Title: TG 58:13

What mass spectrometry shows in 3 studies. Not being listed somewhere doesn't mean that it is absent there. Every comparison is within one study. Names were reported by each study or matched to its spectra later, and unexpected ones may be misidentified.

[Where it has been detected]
• blood plasma (Homo sapiens) | 1 study
• BT-549 cells (Homo sapiens) | 1 study
• liver (Mus musculus) | 1 study

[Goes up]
• eleostearic acid (25 µM, 8 h) vs vehicle, both with non-targeting siRNA, in human BT-549 breast cancer cells: 29× (n=3)
• eleostearic acid (25 µM, 8 h) vs vehicle, both with ACSL1 siRNA, in human BT-549 breast cancer cells: 30× (n=3)